**SAOUHSC_00085, Uncharacterized protein, Staphylococcus aureus [Q2G1M2]**

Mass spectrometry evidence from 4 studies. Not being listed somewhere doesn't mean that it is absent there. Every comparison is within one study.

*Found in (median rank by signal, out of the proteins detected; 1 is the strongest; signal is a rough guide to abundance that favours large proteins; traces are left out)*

- cultured cells [#970 of 1600 (2 studies, 950 to 1000)]

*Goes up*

- monensin-resistant mutant 1 vs susceptible parent strain — Staphylococcus aureus USA300 JE2 strains grown in Mueller-Hinton broth — 1.5-fold (n=2)

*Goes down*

- monensin-resistant mutant 2 vs susceptible parent strain — Staphylococcus aureus USA300 JE2 strains grown in Mueller-Hinton broth — 1.3-fold (n=2)
- monensin-resistant mutant 3 vs susceptible parent strain — Staphylococcus aureus USA300 JE2 strains grown in Mueller-Hinton broth — 1.4-fold (n=2)
- 3.13 µM I16 vs DMSO, stationary phase — Staphylococcus aureus NCTC 8325 cultures in stationary growth phase — 2-fold (n=3)